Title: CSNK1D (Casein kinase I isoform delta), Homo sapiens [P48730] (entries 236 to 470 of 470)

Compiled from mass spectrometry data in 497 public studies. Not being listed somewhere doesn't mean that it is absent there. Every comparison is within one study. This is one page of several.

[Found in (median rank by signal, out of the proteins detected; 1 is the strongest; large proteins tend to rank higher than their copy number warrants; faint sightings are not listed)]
• neural progenitor cells  rank 3800 of 7500 (2 studies, 3600 to 4100)
• SW620 cells  rank 3700 of 6800 (3 studies, 3500 to 4000)
• PANC-1 cells  rank 3800 of 7200 (4 studies, 3400 to 3900)
• SK-MEL-2 cells  rank 3600 of 6600 (1 study)
• prostate cancer cells  rank 4100 of 8400 (2 studies, 3800 to 4400)
• HEK293 Flp-In cells  rank 4100 of 8400 (1 study)
• cholangiocytes  rank 3900 of 7500 (1 study)
• HUVEC  rank 4000 of 7900 (2 studies)
• KG-1 cells  rank 3500 of 6000 (1 study)
• pericytes (Homo sapiens with Severe acute respiratory syndrome coronavirus 2)  rank 3600 of 6500 (1 study)
• BE(2)-C cells  rank 3900 of 7400 (1 study)
• MIA PaCa-2 cells  rank 3400 of 5700 (4 studies, 3300 to 3600)
• Ishikawa cells  rank 3700 of 6800 (1 study)
• induced pluripotent stem cells  rank 4000 of 7800 (11 studies, middle half 3000 to 4900)
• trophectoderm-like cells  rank 4200 of 8600 (1 study)
• umbilical vein endothelial cells  rank 3500 of 5900 (3 studies, 3000 to 4600)
• pelvis  rank 3400 of 5400 (1 study)
• D283 Med cells  rank 4500 of 9600 (1 study)
• Calu-3 cells  rank 3900 of 7400 (2 studies, 3400 to 4500)
• SK-N-BE(2)-C cells  rank 3100 of 4700 (1 study)
• HAP1 cells  rank 3900 of 7200 (7 studies, 3200 to 5100)
• kidney  rank 3700 of 6400 (1 study)
• leukemic stem/progenitor cells  rank 4100 of 7800 (1 study)
• articular chondrocytes  rank 3900 of 7200 (1 study)
• HEL92.1.7 cells  rank 3500 of 5800 (1 study)
• skin  rank 3300 of 5200 (1 study)
• myotubes  rank 3200 of 4800 (1 study)
• HFF-1 cells (Homo sapiens with Human betaherpesvirus 5)  rank 3300 of 5100 (1 study)
• Flp-In 293 cells  rank 4100 of 7700 (1 study)
• cortical organoids  rank 3600 of 6100 (1 study)
• Huh7 cells (Homo sapiens with Severe acute respiratory syndrome coronavirus 2)  rank 3600 of 5900 (2 studies, 2600 to 4500)
• ovarian tumor  rank 4000 of 7300 (3 studies, 3700 to 4600)
• BJ-5ta cells  rank 3700 of 6400 (1 study)
• JJN-3 cells  rank 4300 of 8400 (1 study)
• PNT1A cells  rank 3400 of 5300 (1 study)
• NB4 cells  rank 3700 of 6000 (1 study)
• GAMG cells  rank 3900 of 7000 (2 studies, 3100 to 4800)
• mesenchymal stem cells  rank 4000 of 7200 (2 studies, 3400 to 4600)
• HaCaT cells (Homo sapiens with Human alphaherpesvirus 1)  rank 3600 of 5800 (1 study)
• pancreatic duct-like organoids  rank 3400 of 5000 (2 studies, 2700 to 4000)
• GP2d cells  rank 3700 of 6200 (1 study)
• esophagus  rank 3700 of 5900 (2 studies, 3500 to 3800)
• A549 cells (Homo sapiens with Influenza B virus)  rank 3500 of 5300 (1 study)
• Caco-2 cells  rank 3800 of 6300 (2 studies, 3200 to 4400)
• low-grade serous ovarian carcinoma cell lines  rank 3600 of 5500 (1 study)
• KG-1a cells  rank 3700 of 6000 (1 study)
• A549-ACE2 cells  rank 3700 of 6000 (2 studies, 3500 to 3900)
• 2-cell embryo  rank 3800 of 6100 (1 study)
• CA1 region of hippocampus  rank 3500 of 5300 (1 study)
• NCI-H2030 cells  rank 3800 of 6200 (1 study)
• prefrontal cortex  rank 4500 of 8500 (1 study)
• colorectal tumor  rank 4300 of 8000 (2 studies, 3200 to 5500)
• HEK293 cells  rank 4200 of 7300 (18 studies, middle half 3300 to 4800)
• lung  rank 4600 of 8800 (3 studies, 2700 to 4700)
• CD8+ CAR-T cells  rank 3900 of 6400 (1 study)
• U937 cells  rank 3800 of 6100 (4 studies, 3300 to 4500)
• induced hepatocytes  rank 3700 of 5900 (1 study)
• RPE1 cells  rank 3500 of 5100 (2 studies, 3200 to 3900)
• A549-ACE2 cells (Homo sapiens with Severe acute respiratory syndrome coronavirus 2)  rank 3800 of 6000 (2 studies, 3500 to 4100)
• gastric cancer cell lines  rank 4300 of 7500 (1 study)
• pancreas  rank 3900 of 6200 (1 study)
• mobilized peripheral blood CD34+ cells  rank 4500 of 8300 (1 study)
• LGG275 astrocytoma cells  rank 3600 of 5300 (1 study)
• patient-derived tumoroids  rank 4000 of 6600 (1 study)
• iPSC-derived astrocytes  rank 4200 of 6900 (2 studies, 3700 to 4600)
• pelvis bone marrow  rank 3700 of 5500 (1 study)
• proximal tubular epithelial cells  rank 4000 of 6400 (1 study)
• interventricular septum  rank 3700 of 5400 (1 study)
• granulosa cells  rank 3800 of 5700 (1 study)
• kidney cortex  rank 4000 of 6200 (1 study)
• glioma stem cells  rank 4300 of 7000 (1 study)
• blastocyst  rank 3900 of 5800 (1 study)
• OCI-Ly1 cells  rank 4600 of 7900 (1 study)
• iPSC-derived midbrain progenitor cells  rank 4200 of 6700 (1 study)
• pancreatic neuroendocrine neoplasm  rank 4300 of 7000 (1 study)
• CD34+ hematopoietic stem/progenitor cells  rank 4300 of 7000 (1 study)
• 293T cells  rank 4500 of 7600 (1 study)
• 293T cells (Homo sapiens with Severe acute respiratory syndrome coronavirus 2)  rank 4500 of 7600 (1 study)
• U1 cells (Homo sapiens with Human immunodeficiency virus 1)  rank 4200 of 6400 (1 study)
• kidney tubulointerstitium  rank 4300 of 6800 (1 study)
• SW1463 cells  rank 4900 of 8600 (1 study)
• breast  rank 4000 of 5900 (1 study)
• A549-hACE2 cells (Homo sapiens with Severe acute respiratory syndrome coronavirus 2)  rank 4400 of 6700 (1 study)
• Caco-2 cells (Homo sapiens with Severe acute respiratory syndrome coronavirus 2)  rank 4600 of 7400 (1 study)
• A549-hACE2 cells  rank 4400 of 6700 (1 study)
• ovarian clear cell carcinoma cells  rank 4200 of 6100 (1 study)
• embryonic stem cells  rank 4600 of 7200 (5 studies, 2700 to 6300)
• Huh7 cells (Homo sapiens with SARS coronavirus)  rank 4400 of 6500 (1 study)
• LM2 cells  rank 4700 of 7400 (1 study)
• RC-K8 cells  rank 4800 of 7800 (1 study)
• thoracic aorta  rank 4500 of 6800 (1 study)
• U-87 MG cells  rank 4700 of 7400 (3 studies, 1500 to 5100)
• bone marrow mesenchymal stem cells  rank 4600 of 7100 (1 study)
• SaOS-2 cells  rank 4600 of 7000 (1 study)
• DAOY cells  rank 4600 of 7000 (1 study)
• giant cell tumor of bone cells  rank 4700 of 7000 (1 study)
• SNU-C5 cells (Homo sapiens with Escherichia coli)  rank 5400 of 9100 (1 study)
• osteoblasts  rank 4700 of 7100 (1 study)
• TIG-3 cells  rank 4600 of 6700 (1 study)
• HFFF2 cells  rank 4600 of 6700 (1 study)
• SNU-C5 cells  rank 5100 of 8000 (1 study)
• HT-1080 cells  rank 5300 of 8500 (2 studies, 5100 to 5600)
• LS180 cells  rank 6100 of 11000 (1 study)
• iPSC-derived neural cells  rank 5500 of 8300 (1 study)

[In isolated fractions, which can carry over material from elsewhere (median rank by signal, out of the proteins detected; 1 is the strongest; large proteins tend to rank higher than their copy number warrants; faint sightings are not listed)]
• HEK293T cells, lysosomes  rank 400 of 2600 (1 study)
• hippocampus, RIPA buffer extract  rank 740 of 4200 (1 study)
• virions (Zaire ebolavirus with Homo sapiens)  rank 670 of 3300 (1 study)
• A549 cells, early endosomes (Homo sapiens with Influenza A virus)  rank 1100 of 7400 (1 study)
• HEK293F cells, nucleus  rank 1400 of 5100 (1 study)
• A549 cells, late endosomes (Homo sapiens with Influenza A virus)  rank 1800 of 7200 (1 study)

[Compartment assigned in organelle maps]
• nucleus  U2OS cells, NCI-H1975 cells, CFBE41o- cells
• ribosome  SGBS adipocytes, iNeurons

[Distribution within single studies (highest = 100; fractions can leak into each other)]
• HCC1419 cells 100, MCF7 cells 84, SUM149PT cells 76, HCC1143 cells 72, down to HCC38 cells 52
• MM6 cells 100, Mono-Mac-6 cells 81, THP-1 cells 75, OCI-AML3 cells 71, down to ME-1 cells 32
• SK-MEL-3 cells 100, SK-MEL-1 cells 69, G-361 cells 67, SH-4 cells 53, down to A375 cells 21
• Hep3B cells 100, Huh7 cells 85, HuH-6 cells 77, PLC/PRF/5 cells 74, down to SNU-387 cells 22
• Panc 10.05 cells 100, HPAC cells 89, SW1990 cells 86, AsPC-1 cells 74, down to PANC-1 cells 40
• Hep3B cells 100, Huh7 cells 85, Huh-6 cells 77, PLC/PRF/5 cells 73, down to SNU-387 cells 22
• NCI-H1437 cells culture medium 100, NCI-H1975 cells culture medium 63, NCI-H23 cells culture medium 49
• NIH:OVCAR-3 cells 100, JHOC-5 cells 81, ES-2 cells 72, CaOV3 cells 70, down to SK-OV-3 cells 42
• fractions of neural stem cells: nucleus 100, whole 38, cytosol 37

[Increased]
• NS1 G184R vs NS1 G184 virus (F103/M106 background) — human A549 cells — 1.5× (n=6)
• NS1 G184R vs NS1 G184 virus (dsRNA-binding mutant, F103/M106 background) — human A549 cells — 1.7× (n=6)
• term vs second trimester gestation — extracellular vesicles isolated from human amniotic fluid — 1.8× (n=6)
• EBV infection (2 days) vs uninfected — primary B cells isolated from human peripheral blood and cultured — 1.4× (n=3)
• triple-negative breast tumor vs matched adjacent non-tumor tissue — surgically resected breast tissue from patients with triple-negative breast cancer — 2.1× (n=9)
• doxycycline-induced EWSR1-ERG knockdown vs untreated — human EW-3 Ewing sarcoma cells with doxycycline-inducible EWSR1-ERG shRNA — 1.6× (n=3)
• chronic heat stress 39 °C for 1 day vs 37 °C, wild type — human HEK293T cells — 1.5× (n=3)
• MG132 vs DMSO in cysteine-free medium — human HEK293T cells — 1.6× (n=4)
• MG132 (from 2 h after infection) vs no MG132, in vaccinia virus infection at 12 h — human HFFF-TERT fibroblasts — 1.7× (n=3)
• elesclomol with CuCl2 vs vehicle (DMSO) — human HT-1080 fibrosarcoma cells — 1.4× (n=3)
• Ngn2-induced neurons (18 days) vs hiPSCs — human hiPSC-derived Ngn2-induced neurons vs human hiPSCs — 2× (n=2)
• day 5 vs day 0 of doxycycline-induced NGN3 differentiation — human NGN3-inducible iPSC-derived neurons (NGN3m line) differentiated in culture — 1.7× (n=3)
• day 5 vs day 3 of doxycycline-induced NGN3 differentiation — human NGN3-inducible iPSC-derived neurons (NGN3m line) differentiated in culture — 1.6× (n=3)
• hepatocellular carcinoma tumor vs adjacent non-tumor tissue — liver tissue from patients with hepatocellular carcinoma — 2.7× (n=124)
• ruxolitinib vs untreated, both in hypoxia (1% O2) — mitochondria isolated from human MCF-7 cells — 4.4×
• palbociclib (7 days) vs DMSO, serum-free medium for the last 24 h — human MDA-MB-231 breast cancer cells — 1.3× (n=3)
• retinoic acid in 10% FBS for 6 days vs undifferentiated — human SH-SY5Y neuroblastoma cells — 1.6× (n=3)
• early-onset Alzheimer's disease vs age-matched cognitively unimpaired younger controls — post-mortem middle temporal lobe grey matter from human donors — 1.6× (n=11)

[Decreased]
• PeS-9 (4 µM, 4 h) vs DMSO vehicle — human 22Rv1 prostate cancer cells — 1.7× (n=3)
• PR8 virus with NS1 F103/M106 infection vs mock — human A549 cells — 1.8× (n=6)
• prototypic OROV BeAn infection vs mock — brain organoids derived from human induced pluripotent stem cells — 4× (n=3)
• novel reassortant OROV infection vs mock — brain organoids derived from human induced pluripotent stem cells — 3.8× (n=3)
• covalent PIN1 inhibitor CL41 vs DMSO — cultured human cells — 1.3× (n=2)
• covalent PIN1 inhibitor CL71 vs DMSO — cultured human cells — 1.5× (n=2)
• 60 days of differentiation vs undifferentiated stem cells — human neocortex-derived neuroepithelial stem cell cultures — 4.9× (n=3)
• polychromatophilic stage vs late basophilic stage — FACS-sorted erythroid cells from in vitro differentiation of human CD34+ hematopoietic stem and progenitor cells — 1.6× (n=4)
• 5 µM FRB44 vs untreated — patient-derived GNS166 glioma stem cells cultured as adherent neural stem cell cultures — 2.2× (n=4)
• 5 µM FRB56 vs untreated — patient-derived GNS166 glioma stem cells cultured as adherent neural stem cell cultures — 2.3× (n=4)
• BI03058451 (1 µM, 24 h) vs DMSO — human HEK293 cells — 1.6× (n=3)
• cycloheximide (100 µg/ml, 24 h) vs DMSO — human HEK293 cells — 1.6× (n=3)
• CC-885 (1 µM, 24 h) vs DMSO — human HEK293 cells — 1.5× (n=3)
• cysteine-free medium vs complete medium (24 h) — human HEK293T cells — 1.8× (n=4)
• 14 days on 3D PDMS scaffolds vs day 0 — CD34-positive hematopoietic stem cells from mobilized peripheral blood of healthy donors, expanded in vitro — 1.5× (n=4)
• NCGC-6782 (1 µM, 24 h) vs DMSO — human HT-1080 cells — 2× (n=4)
• 50 µM mitragynine (24 h) vs DMSO vehicle — human HT-29 colorectal adenocarcinoma cells — 1.7× (n=5)
• day 2 vs day 0 of neuronal differentiation — H9 human embryonic stem cells differentiating into induced neurons by NGN2 induction — 1.7× (n=2)
• day 4 vs day 0 of neuronal differentiation — H9 human embryonic stem cells differentiating into induced neurons by NGN2 induction — 1.7× (n=2)
• day 6 vs day 0 of neuronal differentiation — H9 human embryonic stem cells differentiating into induced neurons by NGN2 induction — 1.7× (n=2)
• day 8 vs day 0 of neuronal differentiation — H9 human embryonic stem cells differentiating into induced neurons by NGN2 induction — 1.8× (n=2); this study has 2 more such comparisons
• basal-out suspension culture vs Matrigel culture, both in differentiation medium for 6 days — human jejunal enteroids derived from adult stem cells — 1.8× (n=4)
• apical-out suspension culture vs Matrigel culture, both in differentiation medium for 6 days — human jejunal enteroids derived from adult stem cells — 4.3× (n=4)
• chronic BRAF-inhibitor resistant vs parental, both DMSO-treated — human K029A melanoma cells — 1.5× (n=3)
• differentiation day 3 (72 h) vs proliferating myoblasts (day -1) — immortalized human KM155C25 skeletal muscle satellite cells — 1.4× (n=3)
• differentiation day 4 (96 h) vs proliferating myoblasts (day -1) — immortalized human KM155C25 skeletal muscle satellite cells — 1.6× (n=3)
• lymphocyte-rich hepatocellular carcinoma vs adjacent normal tissue — formalin-fixed paraffin-embedded liver tissue from patients with hepatocellular carcinoma — 3.1× (n=13)
• compound T (48 h) vs DMSO — human LNCaP cells — 1.8× (n=3)
• tamoxifen-resistant (TAMR) vs parental, both serum-starved and unstimulated — human MCF7 breast cancer cells — 1.7× (n=3)
• radioresistant vs parental (radiosensitive) — human MDA-MB-231 triple-negative breast cancer cells — 2.7× (n=3)
• ALKAL2 with lorlatinib vs ALKAL2 alone, 24 h — human NB1 neuroblastoma cells — 1.4× (n=2)
• 5 uM brequinar (7 days) vs DMSO — human PaTu-8902 pancreatic cancer cells — 1.9× (n=3)
• 10-fold excess cysteine vs complete medium (24 h) — human SKBR3 cells — 1.5× (n=3)
• Semliki Forest virus infection vs mock — human THP-1 cells — 1.9× (n=4)
• MVA infection (12 h) vs mock-infected (12 h) — PMA-differentiated human THP-1 macrophages — 2× (n=2)
• MVA infection with cytosine arabinoside (12 h) vs mock-infected (12 h) — PMA-differentiated human THP-1 macrophages — 2.1× (n=2)
• DON vs untreated — human U1 promonocytic cells latently infected with HIV-1 — 1.3× (n=3)
• DON vs untreated — human U937 promonocytic cells — 1.4× (n=3)
• DON plus prostratin vs untreated — human U937 promonocytic cells — 1.3× (n=3)
• reconditioning with whole blood vs decellularized — tissue-engineered human veins — 1.6× (n=15)

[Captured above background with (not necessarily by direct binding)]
• ARNTL pull-down vs IgG, enzalutamide-resistant 42D cells — RIME pull-downs from human 42D enzalutamide-resistant prostate cancer cells — 240× (n=4)
• 2E7 antibody pull-down vs control IgG pull-down, both with in situ crosslinking — antibody pull-downs from live cultured human cells — quantified only in 2E7 crosslinked (n=2)
• wild-type FUBI-eS30-StHA pull-down vs HASt-GFP pull-down — StrepTactin pull-downs from human HEK293 Flp-In T-REx cells — quantified only in FUBI-eS30 WT (n=3)
• G74V FUBI-eS30-StHA pull-down vs HASt-GFP pull-down — StrepTactin pull-downs from human HEK293 Flp-In T-REx cells — quantified only in G74V mutant (n=3)
• EHMT2-BirA*Flag pull-down vs BirA*Flag alone — streptavidin pull-downs from human HEK293 cells — 4.8× (n=3)
• APEX2-ULK1 vs APEX2 alone, both with FIP200 siRNA — APEX2 proximity-labelling streptavidin pull-downs from human HEK293 Flp-In T-REx cells — 2.5× (n=3)
• FLAG-SCRIB pull-down vs control pull-down — anti-FLAG pull-downs from human HEK293T cells — quantified only in SCRIB bait (n=9)
• HBc-HA pull-down vs empty vector control pull-down — anti-HA pull-downs from human HepG2-NTCP cells transfected with empty vector or HA-tagged hepatitis B virus core protein — 17× (n=3)
• AS25 monobody pull-down vs HA4 Y87A control monobody pull-down — streptavidin pull-downs with biotinylated monobodies from human K562 cell lysate — quantified only in AS25 (n=3)
• ARNTL pull-down vs IgG, cells in FBS — RIME pull-downs from human LNCaP prostate cancer cells — 81× (n=4)
• ARNTL pull-down vs IgG, cells treated with enzalutamide for 48 h — RIME pull-downs from human LNCaP prostate cancer cells — 120× (n=4)
• CXXC1 pull-down vs IgG control — anti-IgG, anti-CXXC1 and anti-SETD1 immunoprecipitations from human multiple myeloma cells — quantified only in CXXC1 IP (n=4)
• Flag-Tet2CD pull-down vs empty vector pull-down — anti-FLAG pull-downs from human SW620 colon cancer cells — quantified only in SW620 Tet2CD (n=3, technical repeats)

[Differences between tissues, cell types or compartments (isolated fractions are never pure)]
• late vs early endosomes, infected without amphotericin B — Homo sapiens A549 cells — 1.8× lower (n=3)
• isolated cerebral vessels vs bulk cortical tissue — cortical brain tissue of healthy adult humans — 3× lower (n=4)
• nucleus vs cytoplasm in mock-infected cells — Homo sapiens cultured cells — 4.6× higher (n=4)
• nuclear vs cytoplasmic fraction, mock-infected — Homo sapiens foreskin fibroblasts — 3.1× higher (n=3)
• nuclear fraction vs cytoplasmic fraction — Homo sapiens HEK293F cells — 2.9× higher (n=4)
• KURAMOCHI vs NIHOVCAR3 cells — Homo sapiens — 2× lower (n=6)
• nucleus vs whole cell input — human neural stem cells — 2.5× higher (n=4)
• nucleus vs cytosol — human neural stem cells — 2.6× higher (n=4)
• RKO cells vs iPSCs — Homo sapiens — 1.4× higher (n=3)

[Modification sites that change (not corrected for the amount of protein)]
• S328 phosphorylation (P48730): monkeypox virus infection (24 h) vs mock — human foreskin fibroblast HFF-1 cells — 1.9× lower (n=5)
• S331 phosphorylation (P48730): MRTX1257 (72 h) vs DMSO — human NCI-H358 lung cancer cells — 1.4× higher (n=4)
• S331 phosphorylation (P48730): Salmonella infection (30 min) vs uninfected — human HCT116 cells — 2× lower (n=3)
• S331 phosphorylation (P48730): monkeypox virus infection (12 h) vs mock — human foreskin fibroblast HFF-1 cells — 1.8× lower (n=5)
• S331 phosphorylation (P48730): monkeypox virus infection (24 h) vs mock — human foreskin fibroblast HFF-1 cells — 2.2× lower (n=5)
• S331 phosphorylation (P48730): cisplatin for 24 h vs untreated, V5-CT45 cells — human OVCAR5 ovarian cancer cells — 2.9× lower (n=4)
• S331 phosphorylation (P48730): vvDD-IL2 vaccinia virus infection vs mock — human PANC-1 pancreatic carcinoma cells — 1.4× lower (n=4)
• S331 phosphorylation (P48730): USP7 inhibitor (2 h) vs untreated — human retinal pigment epithelial cells — 1.8× higher (n=3)
• S331 phosphorylation (P48730): USP7 inhibitor (4 h) vs untreated — human retinal pigment epithelial cells — 2.4× higher (n=2)
• S331 phosphorylation (P48730): okadaic acid vs untreated — human retinal pigment epithelial cells — 2.3× higher (n=3)
• S331 phosphorylation (P48730): DYRK1A(WT)-SFB overexpression vs parental — human RPE-1 retinal pigment epithelial cells — 1.7× lower (n=4)
• S331 phosphorylation (P48730): kinase-dead DYRK1A(K188R)-SFB vs wild-type DYRK1A-SFB overexpression — human RPE-1 retinal pigment epithelial cells — 1.6× higher (n=4)
• S331 phosphorylation (P48730): LB-100 (4 µM, 12 h) vs untreated — human SW-480 colorectal adenocarcinoma cells — 3.1× higher (n=4)
• S356 phosphorylation (P48730): 10% serum (10 min) vs untreated — human HaCaT cells — 6.8× lower (n=4)
• S356 phosphorylation (P48730): 10% serum (10 min) vs untreated — human ML-1 cells — 56× lower (n=4)
• S361 phosphorylation (P48730): 10% serum (10 min) vs untreated — human cardiac myocytes (HCM) in culture — 120× lower (n=4)
• S382 phosphorylation (P48730): 10% serum (10 min) vs untreated — human cardiac myocytes (HCM) in culture — 2× lower (n=4)
• S382 phosphorylation (P48730): 10% serum (10 min) vs untreated — human DLD-1 cells — 1.6× lower (n=4)
• S382 phosphorylation (P48730): 10% serum (10 min) vs untreated — human HaCaT cells — 2.2× lower (n=4)
• S382 phosphorylation (P48730): Salmonella infection (30 min) vs uninfected — human HCT116 cells — 1.6× lower (n=3)
• S382 phosphorylation (P48730): activation for 6 h vs unstimulated — human Jurkat T cells — 1.6× lower (n=3)
• S382 phosphorylation (P48730): 10% serum (10 min) vs untreated — human ML-1 cells — 1.8× lower (n=4)
• S382 phosphorylation (P48730): USP7 inhibitor (2 h) vs untreated — human retinal pigment epithelial cells — 1.7× higher (n=3)
• S382 phosphorylation (P48730): USP7 inhibitor (4 h) vs untreated — human retinal pigment epithelial cells — 1.8× higher (n=2)
• S382 phosphorylation (P48730): DYRK1B-SFB overexpression (doxycycline, 36 h) vs DYRK1B control line — human RPE1 epithelial cells — 1.3× lower (n=2)
• S384 phosphorylation (P48730): cisplatin for 24 h vs untreated, V5 control cells — human OVCAR5 ovarian cancer cells — 1.8× higher (n=4)
• T329 phosphorylation (P48730): USP7 inhibitor (4 h) vs untreated — human retinal pigment epithelial cells — 2× higher (n=2)
• T329 phosphorylation (P48730): okadaic acid vs untreated — human retinal pigment epithelial cells — 1.7× higher (n=3)
• T344 phosphorylation (P48730): 10% serum (10 min) vs untreated — human ML-1 cells — 23× lower (n=4)
• T347 phosphorylation (P48730): 10% serum (10 min) vs untreated — human cardiac myocytes (HCM) in culture — 3.5× higher (n=4)
• T347 phosphorylation (P48730): 10% serum (10 min) vs untreated — human HaCaT cells — 1.7× higher (n=4)
• T347 phosphorylation (P48730): LB-100 (4 µM, 12 h) vs untreated — human SW-480 colorectal adenocarcinoma cells — 2.8× higher (n=4)
• T349 phosphorylation (P48730): 10% serum (10 min) vs untreated — human HaCaT cells — 11× lower (n=4)
• T349 phosphorylation (P48730): 10% serum (10 min) vs untreated — human ML-1 cells — 5× higher (n=4)